# Cct6a (T-complex protein 1 subunit zeta), Cricetulus griseus

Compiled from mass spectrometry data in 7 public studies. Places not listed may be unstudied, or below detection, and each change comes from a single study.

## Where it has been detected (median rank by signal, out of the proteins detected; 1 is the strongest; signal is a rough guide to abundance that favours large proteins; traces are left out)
- CHO-K1 cells — #71 of 3000 (5 studies, 48 to 460)
- CHO-K1GS cells — #160 of 4700 (1 study)
- CHO cells — #190 of 1100 (1 study)

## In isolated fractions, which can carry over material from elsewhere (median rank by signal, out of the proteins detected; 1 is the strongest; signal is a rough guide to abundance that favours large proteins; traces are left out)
- CHO cells, culture medium — #220 of 1400 (1 study)

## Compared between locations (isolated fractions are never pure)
- small extracellular vesicles vs microvesicles, late death phase, in Cricetulus griseus CHO-K1 cells: quantified only in EV late death (n=2)
- small extracellular vesicles vs soluble host cell protein, late death phase, in Cricetulus griseus CHO-K1 cells: quantified only in EV late death (n=2)